**Drosophila melanogaster LD23102p (zf30C)**

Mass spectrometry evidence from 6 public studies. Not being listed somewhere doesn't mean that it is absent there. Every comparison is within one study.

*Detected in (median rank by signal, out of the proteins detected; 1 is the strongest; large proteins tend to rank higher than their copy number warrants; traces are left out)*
• prepupa | no. 4400 of 6900 (1 study)

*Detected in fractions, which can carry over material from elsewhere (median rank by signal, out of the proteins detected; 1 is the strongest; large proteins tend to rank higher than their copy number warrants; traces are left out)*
• embryo, nuclear matrix | no. 350 of 1300 (1 study)
• L2-4 cells, final pellet | no. 890 of 3300 (1 study)
• embryo, nucleus | no. 1000 of 3600 (1 study)

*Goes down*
• P. entomophila infection (6 h) vs uninfected [dissected guts of adult male Drosophila melanogaster]: 1.7-fold (n=5)
• P. entomophila infection (16 h) vs uninfected [dissected guts of adult male Drosophila melanogaster]: 1.5-fold (n=5)
• P. entomophila infection (16 h) vs uninfected [dissected guts of adult female Drosophila melanogaster]: 1.8-fold (n=5)

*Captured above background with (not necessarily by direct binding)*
• meta-loop anchor L24_A28 DNA vs control DNA pull-down [DNA pull-downs of in vitro assembled chromatin from Drosophila melanogaster embryo extract incubated with adult head nuclear extract]: 2-fold (n=3)
• meta-loop anchor L24_A32 DNA vs control DNA pull-down [DNA pull-downs of in vitro assembled chromatin from Drosophila melanogaster embryo extract incubated with adult head nuclear extract]: 2.4-fold (n=3)